Itgb8 (Integrin beta) in Rattus norvegicus

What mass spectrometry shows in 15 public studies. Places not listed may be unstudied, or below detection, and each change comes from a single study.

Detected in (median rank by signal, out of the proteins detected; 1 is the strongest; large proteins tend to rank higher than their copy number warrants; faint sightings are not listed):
spinal cord: rank 1500 of 6700 (2 studies, 620 to 2300)
frontal cortex: rank 1400 of 5800 (2 studies, 1300 to 1400)
hippocampus: rank 2200 of 5600 (5 studies, 1600 to 2300)
nucleus accumbens: rank 2200 of 5900 (2 studies, 1900 to 2600)
neocortex: rank 2000 of 3300 (1 study)
neurointermediate lobe of pituitary: rank 3100 of 7400 (2 studies, 2400 to 3800)
brain: rank 2200 of 3300 (1 study)
medial amygdala: rank 2700 of 4500 (1 study)
medial prefrontal cortex: rank 2700 of 4500 (1 study)

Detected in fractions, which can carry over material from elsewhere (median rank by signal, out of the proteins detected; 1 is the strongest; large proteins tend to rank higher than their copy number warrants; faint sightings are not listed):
frontal cortex, synaptosomes: rank 1100 of 6700 (1 study)

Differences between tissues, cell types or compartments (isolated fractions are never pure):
synaptic vesicle fraction vs synaptosome fraction, in Rattus norvegicus brain: 2.6x lower (n=3)